## RGD1560402, Phosphoglycerate kinase, Rattus norvegicus

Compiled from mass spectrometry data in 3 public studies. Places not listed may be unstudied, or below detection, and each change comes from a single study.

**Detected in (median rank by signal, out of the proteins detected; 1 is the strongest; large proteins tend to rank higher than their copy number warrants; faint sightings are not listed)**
primitive heart tube  #2500 of 7100 (1 study)
heart primordium  #2600 of 7200 (1 study)
PC12 cells  #2000 of 3600 (1 study)
R28 cells  #2600 of 4200 (1 study)